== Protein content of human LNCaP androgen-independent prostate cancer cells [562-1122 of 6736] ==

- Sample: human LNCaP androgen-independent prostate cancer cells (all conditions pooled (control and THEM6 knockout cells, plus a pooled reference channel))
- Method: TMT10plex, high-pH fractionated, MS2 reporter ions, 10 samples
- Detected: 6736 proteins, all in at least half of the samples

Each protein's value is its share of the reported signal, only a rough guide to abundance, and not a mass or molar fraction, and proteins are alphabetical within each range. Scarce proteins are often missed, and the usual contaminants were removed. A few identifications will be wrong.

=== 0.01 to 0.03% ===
- AACS, Acetoacetyl-CoA synthetase
- ABCF2, ATP-binding cassette sub-family F member 2
- ABHD10, Palmitoyl-protein thioesterase ABHD10, mitochondrial
- ABHD11, sn-1-specific diacylglycerol lipase ABHD11
- ACAD9, Complex I assembly factor ACAD9, mitochondrial
- ACAT2, Acetyl-CoA acetyltransferase, cytosolic
- ACO1, Cytoplasmic aconitate hydratase
- ACOX1, Peroxisomal acyl-coenzyme A oxidase 1
- ACTL6A, Actin-like protein 6A
- ACTR1A, Alpha-centractin
- ACTR3, Actin-related protein 3
- ACY1, Aminoacylase-1
- ADK, Adenosine kinase
- ADRM1, Proteasomal ubiquitin receptor ADRM1
- AHCYL1, S-adenosylhomocysteine hydrolase-like protein 1
- AHSA1, Activator of 90 kDa heat shock protein ATPase homolog 1
- AIDA, Axin interactor, dorsalization-associated protein
- AIFM1, Apoptosis-inducing factor 1, mitochondrial
- AK1, Adenylate kinase isoenzyme 1
- AK2, Adenylate kinase 2, mitochondrial
- AK3, GTP:AMP phosphotransferase AK3, mitochondrial
- AK4, Adenylate kinase 4, mitochondrial
- AKAP9, A-kinase anchor protein 9
- ALCAM, CD166 antigen
- ALDH1B1, Aldehyde dehydrogenase X, mitochondrial
- ALDH4A1, Delta-1-pyrroline-5-carboxylate dehydrogenase, mitochondrial
- ALDH6A1, Methylmalonate-semialdehyde/malonate-semialdehyde dehydrogenase [acylating], mitochondrial
- ALDOC, Fructose-bisphosphate aldolase C
- ALYREF, THO complex subunit 4
- AMPD2, AMP deaminase 2
- ANXA11, Annexin A11
- ANXA4, Annexin A4
- AP1G1, AP-1 complex subunit gamma-1
- AP1M2, AP-1 complex subunit mu-2
- AP2A1, AP-2 complex subunit alpha-1
- AP2B1, AP-2 complex subunit beta
- AP2M1, AP-2 complex subunit mu
- AP3B1, AP-3 complex subunit beta-1
- ARF4, ADP-ribosylation factor 4
- ARFGAP3, ADP-ribosylation factor GTPase-activating protein 3
- ARFGEF1, Brefeldin A-inhibited guanine nucleotide-exchange protein 1
- ARL6IP5, PRA1 family protein 3
- ARPC1A, Actin-related protein 2/3 complex subunit 1A
- ARPC1B, Actin-related protein 2/3 complex subunit 1B
- ATAD2, ATPase family AAA domain-containing protein 2
- ATP5ME, ATP synthase F(0) complex subunit e, mitochondrial
- ATP5MG, ATP synthase F(0) complex subunit g, mitochondrial
- ATP5PB, ATP synthase peripheral stalk subunit b, mitochondrial
- ATP5PD, ATP synthase peripheral stalk subunit d, mitochondrial
- ATP6AP1, V-type proton ATPase subunit S1
- ATP6V1A, V-type proton ATPase catalytic subunit A
- ATP6V1B2, V-type proton ATPase subunit B, brain isoform
- ATP6V1C1, V-type proton ATPase subunit C 1
- ATXN10, Ataxin-10
- ATXN2L, Ataxin-2-like protein
- BAG6, Large proline-rich protein BAG6
- BLVRB, Flavin reductase (NADPH)
- BZW1, eIF5-mimic protein 2
- BZW2, eIF5-mimic protein 1
- C8orf82, UPF0598 protein C8orf82
- CAP1, Adenylyl cyclase-associated protein 1
- CAPN1, Calpain-1 catalytic subunit
- CBR3, Carbonyl reductase [NADPH] 3
- CCAR1, Cell division cycle and apoptosis regulator protein 1
- CCDC124, Coiled-coil domain-containing protein 124
- CCDC47, PAT complex subunit CCDC47
- CCDC6, Coiled-coil domain-containing protein 6
- CDC37, Hsp90 co-chaperone Cdc37
- CDC5L, Cell division cycle 5-like protein
- CDC73, Parafibromin
- CDK12, Cyclin-dependent kinase 12
- CGN, Cingulin
- CHCHD3, MICOS complex subunit MIC19
- CHD4, Chromodomain-helicase-DNA-binding protein 4
- CHERP, Calcium homeostasis endoplasmic reticulum protein
- CHMP4B, Charged multivesicular body protein 4b
- CHORDC1, Cysteine and histidine-rich domain-containing protein 1
- CIRBP, Cold-inducible RNA-binding protein
- CISD2, CDGSH iron-sulfur domain-containing protein 2
- CLINT1, Clathrin interactor 1
- CLIP1, CAP-Gly domain-containing linker protein 1
- CLPX, ATP-dependent clpX-like chaperone, mitochondrial
- CLTA, Clathrin light chain A
- CMBL, Carboxymethylenebutenolidase homolog
- COLEC12, Collectin-12
- COPS2, COP9 signalosome complex subunit 2
- CORO1B, Coronin-1B
- COX6B1, Cytochrome c oxidase subunit 6B1
- CPNE1, Copine-1
- CPT1A, Carnitine O-palmitoyltransferase 1, liver isoform
- CPT2, Carnitine O-palmitoyltransferase 2, mitochondrial
- CRNKL1, Crooked neck-like protein 1
- CRYZ, Quinone oxidoreductase
- CTBP2, C-terminal-binding protein 2
- CUL3, Cullin-3
- CUL4B, Cullin-4B
- CUL5, Cullin-5
- CWC15, Spliceosome-associated protein CWC15 homolog
- CYB5A, Cytochrome b5
- CYB5R1, NADH-cytochrome b5 reductase 1
- CYCS, Cytochrome c
- CYFIP1, Cytoplasmic FMR1-interacting protein 1
- DBN1, Drebrin
- DCTN1, Dynactin subunit 1
- DCTN2, Dynactin subunit 2
- DCXR, L-xylulose reductase
- DDAH1, N(G),N(G)-dimethylarginine dimethylaminohydrolase 1
- DDX17, Probable ATP-dependent RNA helicase DDX17
- DDX23, Probable ATP-dependent RNA helicase DDX23
- DDX27, Probable ATP-dependent RNA helicase DDX27
- DDX42, ATP-dependent RNA helicase DDX42
- DDX54, ATP-dependent RNA helicase DDX54
- DHCR7, 7-dehydrocholesterol reductase
- DHRS4, Dehydrogenase/reductase SDR family member 4
- DHRS7, Dehydrogenase/reductase SDR family member 7
- DHX30, ATP-dependent RNA helicase DHX30
- DIAPH1, Protein diaphanous homolog 1
- DIAPH2, Protein diaphanous homolog 2
- DIDO1, Death-inducer obliterator 1
- DIP2B, Disco-interacting protein 2 homolog B
- DKC1, H/ACA ribonucleoprotein complex subunit DKC1
- DLG1, Disks large homolog 1
- DLST, Dihydrolipoyllysine-residue succinyltransferase component of 2-oxoglutarate dehydrogenase complex, mitochondrial
- DNAJA1, DnaJ homolog subfamily A member 1
- DNAJB11, DnaJ homolog subfamily B member 11
- DNAJC1, DnaJ homolog subfamily C member 1
- DNAJC13, DnaJ homolog subfamily C member 13
- DNAJC19, Mitochondrial import inner membrane translocase subunit TIM14
- DNAJC3, DnaJ homolog subfamily C member 3
- DNM1L, Dynamin-1-like protein
- DNM2, Dynamin-2
- DNMT1, DNA (cytosine-5)-methyltransferase 1
- DNTTIP2, Deoxynucleotidyltransferase terminal-interacting protein 2
- DPM1, Dolichol-phosphate mannosyltransferase subunit 1
- DPP3, Dipeptidyl peptidase 3
- DPYSL2, Dihydropyrimidinase-related protein 2
- DRG1, Developmentally-regulated GTP-binding protein 1
- DSG2, Desmoglein-2
- DTYMK, Thymidylate kinase
- DUT, Deoxyuridine 5'-triphosphate nucleotidohydrolase, mitochondrial
- DYNC1I2, Cytoplasmic dynein 1 intermediate chain 2
- DYNC1LI1, Cytoplasmic dynein 1 light intermediate chain 1
- DYNC1LI2, Cytoplasmic dynein 1 light intermediate chain 2
- DYNLL1, Dynein light chain 1, cytoplasmic
- ECPAS, Proteasome adapter and scaffold protein ECM29
- EFTUD2, 116 kDa U5 small nuclear ribonucleoprotein component
- EIF1AX/EIF1AY, Eukaryotic translation initiation factor 1A, X-chromosomal
- EIF2A, Eukaryotic translation initiation factor 2A
- EIF2S2, Eukaryotic translation initiation factor 2 subunit 2
- EIF3C/EIF3CL, Eukaryotic translation initiation factor 3 subunit C
- EIF3D, Eukaryotic translation initiation factor 3 subunit D
- EIF3E, Eukaryotic translation initiation factor 3 subunit E
- EIF3H, Eukaryotic translation initiation factor 3 subunit H
- EIF3I, Eukaryotic translation initiation factor 3 subunit I
- EIF4A3, Eukaryotic initiation factor 4A-III
- EIF4EBP1, Eukaryotic translation initiation factor 4E-binding protein 1
- EIF5, Eukaryotic translation initiation factor 5
- ELOB, Elongin-B
- EML4, Echinoderm microtubule-associated protein-like 4
- EPB41L1, Band 4.1-like protein 1
- EPCAM, Epithelial cell adhesion molecule
- ERH, Enhancer of rudimentary homolog
- ERP44, Endoplasmic reticulum resident protein 44
- ESD, S-formylglutathione hydrolase
- ESYT1, Extended synaptotagmin-1
- ETF1, Eukaryotic peptide chain release factor subunit 1
- EXOSC10, Exosome complex component 10
- FAM111B, Serine protease FAM111B
- FAM120A, Constitutive coactivator of PPAR-gamma-like protein 1
- FARSA, Phenylalanine--tRNA ligase alpha subunit
- FAU, Ubiquitin-like FUBI-ribosomal protein eS30 fusion protein
- FDXR, NADPH:adrenodoxin oxidoreductase, mitochondrial
- FECH, Ferrochelatase, mitochondrial
- FEN1, Flap endonuclease 1
- FLOT1, Flotillin-1
- FLOT2, Flotillin-2
- FTSJ3, pre-rRNA 2'-O-ribose RNA methyltransferase FTSJ3
- FXR1, RNA-binding protein FXR1
- G3BP1, Ras GTPase-activating protein-binding protein 1
- G6PD, Glucose-6-phosphate 1-dehydrogenase
- GALNT2, Polypeptide N-acetylgalactosaminyltransferase 2
- GATD3, Glutamine amidotransferase-like class 1 domain-containing protein 3, mitochondrial
- GFM1, Elongation factor G, mitochondrial
- GFPT1, Glutamine--fructose-6-phosphate aminotransferase [isomerizing] 1
- GFUS, GDP-L-fucose synthase
- GIGYF2, GRB10-interacting GYF protein 2
- GLO1, Lactoylglutathione lyase
- GLOD4, Glyoxalase domain-containing protein 4
- GLRX3, Glutaredoxin-3
- GLS, Glutaminase kidney isoform, mitochondrial
- GNAS, Guanine nucleotide-binding protein G(s) subunit alpha isoforms short
- GOLGA3, Golgin subfamily A member 3
- GPD2, Glycerol-3-phosphate dehydrogenase, mitochondrial
- GRHPR, Glyoxylate reductase/hydroxypyruvate reductase
- GRPEL1, GrpE protein homolog 1, mitochondrial
- GTF3C1, General transcription factor 3C polypeptide 1
- GTPBP4, GTP-binding protein 4
- H1-0, Histone H1.0
- H1-10, Histone H1.10
- H2AZ2/H2AZ1, Histone H2A.V
- HACD3, Very-long-chain (3R)-3-hydroxyacyl-CoA dehydratase 3
- HADH, Hydroxyacyl-coenzyme A dehydrogenase, mitochondrial
- HBS1L, HBS1-like protein
- HCFC1, Host cell factor 1
- HDGF, Hepatoma-derived growth factor
- HDGFL2, Hepatoma-derived growth factor-related protein 2
- HEATR1, HEAT repeat-containing protein 1
- HECTD1, E3 ubiquitin-protein ligase HECTD1
- HEXB, Beta-hexosaminidase subunit beta
- HGS, Hepatocyte growth factor-regulated tyrosine kinase substrate
- HIBCH, 3-hydroxyisobutyryl-CoA hydrolase, mitochondrial
- HINT1, Adenosine 5'-monophosphoramidase HINT1
- HIP1R, Huntingtin-interacting protein 1-related protein
- HLTF, Helicase-like transcription factor
- HMBS, Porphobilinogen deaminase
- HNRNPAB, Heterogeneous nuclear ribonucleoprotein A/B
- HNRNPF, Heterogeneous nuclear ribonucleoprotein F
- HNRNPH1, Heterogeneous nuclear ribonucleoprotein H
- HNRNPR, Heterogeneous nuclear ribonucleoprotein R
- HSDL2, Hydroxysteroid dehydrogenase-like protein 2
- HSPA4L, Heat shock 70 kDa protein 4L
- HTATSF1, 17S U2 SnRNP complex component HTATSF1
- IDE, Insulin-degrading enzyme
- IDH3B, Isocitrate dehydrogenase [NAD] subunit beta, mitochondrial
- IGF2R, Cation-independent mannose-6-phosphate receptor
- INTS2, Integrator complex subunit 2
- IPO7, Importin-7
- IPO8, Importin-8
- IPO9, Importin-9
- ITGB1, Integrin beta-1
- JPT1, Jupiter microtubule associated homolog 1
- JUP, Junction plakoglobin
- KIFBP, KIF-binding protein
- KLC1, Kinesin light chain 1
- KNTC1, Kinetochore-associated protein 1
- KPNA4, Importin subunit alpha-3
- KRI1, Protein KRI1 homolog
- LAD1, Ladinin-1
- LARP4B, La-related protein 4B
- LARS2, Leucine--tRNA ligase, mitochondrial
- LBR, Delta(14)-sterol reductase LBR
- LETM1, Mitochondrial proton/calcium exchanger protein
- LIG3, DNA ligase 3
- LIMA1, LIM domain and actin-binding protein 1
- LONP1, Lon protease homolog, mitochondrial
- LRBA, Lipopolysaccharide-responsive and beige-like anchor protein
- LRPAP1, Alpha-2-macroglobulin receptor-associated protein
- LRRC47, Leucine-rich repeat-containing protein 47
- LTA4H, Leukotriene A-4 hydrolase
- LYAR, Cell growth-regulating nucleolar protein
- MAD1L1, Mitotic spindle assembly checkpoint protein MAD1
- MAGED2, Melanoma-associated antigen D2
- MAGOH/MAGOHB, Protein mago nashi homolog
- MAP1B, Microtubule-associated protein 1B
- MAP1S, Microtubule-associated protein 1S
- MAP4K4, Mitogen-activated protein kinase kinase kinase kinase 4
- MAP7, Ensconsin
- MAPKAPK2, MAP kinase-activated protein kinase 2
- MAPT, Microtubule-associated protein tau
- MAT2A, S-adenosylmethionine synthase isoform type-2
- MCM7, DNA replication licensing factor MCM7
- ME1, NADP-dependent malic enzyme
- MICAL3, [F-actin]-monooxygenase MICAL3
- MKI67, Proliferation marker protein Ki-67
- MMUT, Methylmalonyl-CoA mutase, mitochondrial
- MRE11, Double-strand break repair protein MRE11
- MRPL11, Large ribosomal subunit protein uL11m
- MRPL12, Large ribosomal subunit protein bL12m
- MRPL28, Large ribosomal subunit protein bL28m
- MRPL37, Large ribosomal subunit protein mL37
- MRPS27, Small ribosomal subunit protein mS27
- MRPS9, Small ribosomal subunit protein uS9m
- MT-CO2, Cytochrome c oxidase subunit 2
- MTA2, Metastasis-associated protein MTA2
- MTCH2, Mitochondrial carrier homolog 2
- MTCL2, Microtubule cross-linking factor 2
- MTREX, Exosome RNA helicase MTR4
- MUL1, Mitochondrial ubiquitin ligase activator of NFKB 1
- MYDGF, Myeloid-derived growth factor
- MYL12A/MYL12B/MYL9, Myosin regulatory light chain 12A
- MYL6, Myosin light polypeptide 6
- MYO1D, Unconventional myosin-Id
- NAA15, N-alpha-acetyltransferase 15, NatA auxiliary subunit
- NACA, Nascent polypeptide-associated complex subunit alpha
- NAMPT, Nicotinamide phosphoribosyltransferase
- NANS, N-acetylneuraminate-9-phosphate synthase
- NAP1L1, Nucleosome assembly protein 1-like 1
- NAP1L4, Nucleosome assembly protein 1-like 4
- NARS1, Asparagine--tRNA ligase, cytoplasmic
- NCAM2, Neural cell adhesion molecule 2
- NCAPG, Condensin complex subunit 3
- NCKAP1, Nck-associated protein 1
- NDUFA4, Cytochrome c oxidase subunit NDUFA4
- NDUFS3, NADH dehydrogenase [ubiquinone] iron-sulfur protein 3, mitochondrial
- NFIX, Nuclear factor 1 X-type
- NFKB2, Nuclear factor NF-kappa-B p100 subunit
- NIBAN2, Protein Niban 2
- NIPSNAP1, Protein NipSnap homolog 1
- NLN, Neurolysin, mitochondrial
- NOB1, RNA-binding protein NOB1
- NOMO2, BOS complex subunit NOMO2
- NOP58, Nucleolar protein 58
- NOVA2, RNA-binding protein Nova-2
- NPLOC4, Nuclear protein localization protein 4 homolog
- NSDHL, Sterol-4-alpha-carboxylate 3-dehydrogenase, decarboxylating
- NSFL1C, NSFL1 cofactor p47
- NUDT21, Cleavage and polyadenylation specificity factor subunit 5
- NUDT9, ADP-ribose pyrophosphatase, mitochondrial
- NUFIP2, FMR1-interacting protein NUFIP2
- NUP133, Nuclear pore complex protein Nup133
- NUP153, Nuclear pore complex protein Nup153
- NUP155, Nuclear pore complex protein Nup155
- NUP210, Nuclear pore membrane glycoprotein 210
- NUP214, Nuclear pore complex protein Nup214
- NUP88, Nuclear pore complex protein Nup88
- NUP98, Nuclear pore complex protein Nup98-Nup96
- OGDH, 2-oxoglutarate dehydrogenase complex component E1
- OPA1, Dynamin-like GTPase OPA1, mitochondrial
- OSBP, Oxysterol-binding protein 1
- OXCT1, Succinyl-CoA:3-ketoacid coenzyme A transferase 1, mitochondrial
- P4HA1, Prolyl 4-hydroxylase subunit alpha-1
- PABPC4, Polyadenylate-binding protein 4
- PACSIN2, Protein kinase C and casein kinase substrate in neurons protein 2
- PAFAH1B3, Platelet-activating factor acetylhydrolase IB subunit alpha1
- PAK2, Serine/threonine-protein kinase PAK 2
- PAPSS1, Bifunctional 3'-phosphoadenosine 5'-phosphosulfate synthase 1
- PCBP1, Poly(rC)-binding protein 1
- PCM1, Pericentriolar material 1 protein
- PCNP, PEST proteolytic signal-containing nuclear protein
- PDCD11, Protein RRP5 homolog
- PDHA1, Pyruvate dehydrogenase E1 component subunit alpha, somatic form, mitochondrial
- PDHX, Pyruvate dehydrogenase protein X component, mitochondrial
- PDIA5, Protein disulfide-isomerase A5
- PDS5A, Sister chromatid cohesion protein PDS5 homolog A
- PES1, Pescadillo homolog
- PFAS, Phosphoribosylformylglycinamidine synthase
- PFDN2, Prefoldin subunit 2
- PFDN6, Prefoldin subunit 6
- PFKM, ATP-dependent 6-phosphofructokinase, muscle type
- PFKP, ATP-dependent 6-phosphofructokinase, platelet type
- PGAM5, Serine/threonine-protein phosphatase PGAM5, mitochondrial
- PGM1, Phosphoglucomutase-1
- PIR, Pirin
- PITRM1, Presequence protease, mitochondrial
- PKP3, Plakophilin-3
- PLXNB2, Plexin-B2
- PMPCA, Mitochondrial-processing peptidase subunit alpha
- PNPO, Pyridoxine-5'-phosphate oxidase
- PNPT1, Polyribonucleotide nucleotidyltransferase 1, mitochondrial
- POLD1, DNA polymerase delta catalytic subunit
- POLR2A, DNA-directed RNA polymerase II subunit RPB1
- POLR2B, DNA-directed RNA polymerase II subunit RPB2
- POP1, Ribonucleases P/MRP protein subunit POP1
- POR, NADPH--cytochrome P450 reductase
- PPA2, Inorganic pyrophosphatase 2, mitochondrial
- PPAT, Amidophosphoribosyltransferase
- PPID, Peptidyl-prolyl cis-trans isomerase D
- PPIF, Peptidyl-prolyl cis-trans isomerase F, mitochondrial
- PPM1G, Protein phosphatase 1G
- PPP1CA, Serine/threonine-protein phosphatase PP1-alpha catalytic subunit
- PPP1R10, Serine/threonine-protein phosphatase 1 regulatory subunit 10
- PPP1R12A, Protein phosphatase 1 regulatory subunit 12A
- PPP1R7, Protein phosphatase 1 regulatory subunit 7
- PREP, Prolyl endopeptidase
- PRKACA, cAMP-dependent protein kinase catalytic subunit alpha
- PRMT5, Protein arginine N-methyltransferase 5
- PRPF19, Pre-mRNA-processing factor 19
- PRPF40A, Pre-mRNA-processing factor 40 homolog A
- PRPS1, Ribose-phosphate pyrophosphokinase 1
- PRRC2A, Protein PRRC2A
- PRRC2C, Protein PRRC2C
- PSIP1, PC4 and SFRS1-interacting protein
- PSMA2, Proteasome subunit alpha type-2
- PSMA3, Proteasome subunit alpha type-3
- PSMA7, Proteasome subunit alpha type-7
- PSMB1, Proteasome subunit beta type-1
- PSMB7, Proteasome subunit beta type-7
- PSMC1, 26S proteasome regulatory subunit 4
- PSMC3, 26S proteasome regulatory subunit 6A
- PSMC4, 26S proteasome regulatory subunit 6B
- PSMC5, 26S proteasome regulatory subunit 8
- PSMD1, 26S proteasome non-ATPase regulatory subunit 1
- PSMD12, 26S proteasome non-ATPase regulatory subunit 12
- PSMD6, 26S proteasome non-ATPase regulatory subunit 6
- PSMD8, 26S proteasome non-ATPase regulatory subunit 8
- PSME2, Proteasome activator complex subunit 2
- PSPC1, Paraspeckle component 1
- PTER, N-acetyltaurine hydrolase
- PTGES2, Prostaglandin E synthase 2
- PTGES3, Prostaglandin E synthase 3
- PTGFRN, Prostaglandin F2 receptor negative regulator
- PTGR2, Prostaglandin reductase 2
- PTPN23, Tyrosine-protein phosphatase non-receptor type 23
- PTPRF, Receptor-type tyrosine-protein phosphatase F
- PYCR1, Pyrroline-5-carboxylate reductase 1, mitochondrial
- PYGL, Glycogen phosphorylase, liver form
- RAB1A, Ras-related protein Rab-1A
- RAB5C, Ras-related protein Rab-5C
- RAB6A, Ras-related protein Rab-6A
- RAB7A, Ras-related protein Rab-7a
- RABGAP1, Rab GTPase-activating protein 1
- RAD50, DNA repair protein RAD50
- RAI14, Ankycorbin
- RANBP1, Ran-specific GTPase-activating protein
- RANGAP1, Ran GTPase-activating protein 1
- RBM12, RNA-binding protein 12
- RBM12B, RNA-binding protein 12B
- RBM15, RNA-binding protein 15
- RBM25, RNA-binding protein 25
- RBM28, RNA-binding protein 28
- RBM39, RNA-binding protein 39
- RBM4, RNA-binding protein 4
- RCC1, Regulator of chromosome condensation
- RCC2, Protein RCC2
- RFC1, Replication factor C subunit 1
- RFC4, Replication factor C subunit 4
- RMDN1, Regulator of microtubule dynamics protein 1
- RNH1, Ribonuclease inhibitor
- RNPEP, Aminopeptidase B
- RPL26L1, Ribosomal protein uL24-like
- RPL30, Large ribosomal subunit protein eL30
- RPL36, Large ribosomal subunit protein eL36
- RPN2, Dolichyl-diphosphooligosaccharide--protein glycosyltransferase subunit 2
- RPS14, Small ribosomal subunit protein uS11
- RPS27A, Ubiquitin-ribosomal protein eS31 fusion protein
- RRM1, Ribonucleoside-diphosphate reductase large subunit
- RRP12, RRP12-like protein
- RRS1, Ribosome biogenesis regulatory protein homolog
- RSL1D1, Ribosomal L1 domain-containing protein 1
- RTRAF, RNA transcription, translation and transport factor protein
- RUVBL1, RuvB-like 1
- SAMHD1, Deoxynucleoside triphosphate triphosphohydrolase SAMHD1
- SAMM50, Sorting and assembly machinery component 50 homolog
- SARG, Specifically androgen-regulated gene protein
- SARNP, SAP domain-containing ribonucleoprotein
- SARS1, Serine--tRNA ligase, cytoplasmic
- SART3, Spliceosome associated factor 3, U4/U6 recycling protein
- SCAMP3, Secretory carrier-associated membrane protein 3
- SCARB2, Lysosome membrane protein 2
- SCFD1, Sec1 family domain-containing protein 1
- SCRIB, Protein scribble homolog
- SDHA, Succinate dehydrogenase [ubiquinone] flavoprotein subunit, mitochondrial
- SDHB, Succinate dehydrogenase [ubiquinone] iron-sulfur subunit, mitochondrial
- SEC16A, Protein transport protein Sec16A
- SEC22B, Vesicle-trafficking protein SEC22b
- SEC23A, Protein transport protein Sec23A
- SEC23IP, SEC23-interacting protein
- SEC24C, Protein transport protein Sec24C
- SEC31A, Protein transport protein Sec31A
- SEC61A1, Protein transport protein Sec61 subunit alpha isoform 1
- SEC63, Translocation protein SEC63 homolog
- SEPTIN11, Septin-11
- SERPINB5, Serpin B5
- SERPINB6, Serpin B6
- SF1, Splicing factor 1
- SF3A1, Splicing factor 3A subunit 1
- SFXN1, Sideroflexin-1
- SGPL1, Sphingosine-1-phosphate lyase 1
- SHTN1, Shootin-1
- SLC25A1, Tricarboxylate transport protein, mitochondrial
- SLC25A10, Mitochondrial dicarboxylate carrier
- SLC25A11, Mitochondrial 2-oxoglutarate/malate carrier protein
- SLC25A12, Electrogenic aspartate/glutamate antiporter SLC25A12, mitochondrial
- SLC25A22, Mitochondrial glutamate carrier 1
- SLK, STE20-like serine/threonine-protein kinase
- SLTM, SAFB-like transcription modulator
- SMARCC1, SWI/SNF complex subunit SMARCC1
- SMC4, Structural maintenance of chromosomes protein 4
- SNRPA1, U2 small nuclear ribonucleoprotein A'
- SNRPB/SNRPN, Small nuclear ribonucleoprotein-associated proteins B and B'
- SNRPB2, U2 small nuclear ribonucleoprotein B''
- SNRPD2, Small nuclear ribonucleoprotein Sm D2
- SNU13, NHP2-like protein 1
- SNX1, Sorting nexin-1
- SNX2, Sorting nexin-2
- SNX6, Sorting nexin-6
- SPTBN2, Spectrin beta chain, non-erythrocytic 2
- SQOR, Sulfide:quinone oxidoreductase, mitochondrial
- SRP54, Signal recognition particle subunit SRP54
- SRP72, Signal recognition particle subunit SRP72
- SRRM2, Serine/arginine repetitive matrix protein 2
- SRRT, Serrate RNA effector molecule homolog
- SSBP1, Single-stranded DNA-binding protein, mitochondrial
- SSR3, Translocon-associated protein subunit gamma
- STAG2, Cohesin subunit SA-2
- STAT1, Signal transducer and activator of transcription 1-alpha/beta
- STAU1, Double-stranded RNA-binding protein Staufen homolog 1
- STOML2, Stomatin-like protein 2, mitochondrial
- STRAP, Serine-threonine kinase receptor-associated protein
- STRBP, Spermatid perinuclear RNA-binding protein
- SUCLG1, Succinate--CoA ligase [ADP/GDP-forming] subunit alpha, mitochondrial
- SUCLG2, Succinate--CoA ligase [GDP-forming] subunit beta, mitochondrial
- SUMO2, Small ubiquitin-related modifier 2
- SUMO3, Small ubiquitin-related modifier 3
- SUPT5H, Transcription elongation factor SPT5
- TACC2, Transforming acidic coiled-coil-containing protein 2
- TAF9B, Transcription initiation factor TFIID subunit 9B
- TAGLN2, Transgelin-2
- TARDBP, TAR DNA-binding protein 43
- TBCE, Tubulin-specific chaperone E
- TCEA1, Transcription elongation factor A protein 1
- TCERG1, Transcription elongation regulator 1
- TECR, Very-long-chain enoyl-CoA reductase
- TFAM, Transcription factor A, mitochondrial
- TFG, Protein TFG
- THOC2, THO complex subunit 2
- THOP1, Thimet oligopeptidase
- TJP1, Tight junction protein 1
- TKFC, Triokinase/FMN cyclase
- TM9SF3, Transmembrane 9 superfamily member 3
- TMA16, Translation machinery-associated protein 16
- TMEM109, Voltage-gated monoatomic cation channel TMEM109
- TNKS1BP1, 182 kDa tankyrase-1-binding protein
- TOP2A, DNA topoisomerase 2-alpha
- TPD52, Tumor protein D52
- TPM4, Tropomyosin alpha-4 chain
- TRIM25, E3 ubiquitin/ISG15 ligase TRIM25
- TSG101, Tumor susceptibility gene 101 protein
- TSN, Translin
- TTC19, Tetratricopeptide repeat protein 19, mitochondrial
- TUBA4A, Tubulin alpha-4A chain
- TWF1, Twinfilin-1
- TXLNA, Alpha-taxilin
- TXNRD1, Thioredoxin reductase 1, cytoplasmic
- UBA2, SUMO-activating enzyme subunit 2
- UBE2M, NEDD8-conjugating enzyme Ubc12
- UBE2N/UBE2NL, Ubiquitin-conjugating enzyme E2 N
- UBE2V1, Ubiquitin-conjugating enzyme E2 variant 1
- UBR5, E3 ubiquitin-protein ligase UBR5
- UBTF, Nucleolar transcription factor 1
- UFL1, E3 UFM1-protein ligase 1
- UGGT1, UDP-glucose:glycoprotein glucosyltransferase 1
- UGP2, UTP--glucose-1-phosphate uridylyltransferase
- UGT2B17, UDP-glucuronosyltransferase 2B17
- UMPS, Uridine 5'-monophosphate synthase
- UNC45A, Protein unc-45 homolog A
- UQCRB, Cytochrome b-c1 complex subunit 7
- UQCRC1, Cytochrome b-c1 complex subunit 1, mitochondrial
- USP14, Ubiquitin carboxyl-terminal hydrolase 14
- USP5, Ubiquitin carboxyl-terminal hydrolase 5
- USP7, Ubiquitin carboxyl-terminal hydrolase 7
- USP9X/USP9Y, Ubiquitin carboxyl-terminal hydrolase 9X
- UTP20, Small subunit processome component 20 homolog
- UTRN, Utrophin
- VAPA, Vesicle-associated membrane protein-associated protein A
- VAPB, Vesicle-associated membrane protein-associated protein B/C
- WASHC2A, WASH complex subunit 2A
- WDHD1, WD repeat and HMG-box DNA-binding protein 1
- WDR82, WD repeat-containing protein 82
- WIZ, Protein Wiz
- XPNPEP1, Xaa-Pro aminopeptidase 1
- XPO1, Exportin-1
- XPO5, Exportin-5
- XPO7, Exportin-7
- XPOT, Exportin-T
- YLPM1, YLP motif-containing protein 1
- YWHAB, 14-3-3 protein beta/alpha
- ZC3H15, Zinc finger CCCH domain-containing protein 15
- ZC3HAV1, Zinc finger CCCH-type antiviral protein 1
- ZFR, Zinc finger RNA-binding protein
- ZNF638, Zinc finger protein 638